## Chlorocebus sabaeus Tripartite motif containing 27 (TRIM27)

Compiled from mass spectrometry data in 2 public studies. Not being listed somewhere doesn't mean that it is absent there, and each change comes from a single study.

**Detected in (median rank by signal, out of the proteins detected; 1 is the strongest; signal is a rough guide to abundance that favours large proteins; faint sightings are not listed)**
  Vero E6 cells	#3900 of 6100 (1 study)
  COS-7 cells	#5400 of 7900 (1 study)

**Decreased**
  SARS-CoV-2 infection (24 h) vs mock [Vero E6 African green monkey kidney cells]: 1.4-fold (n=3)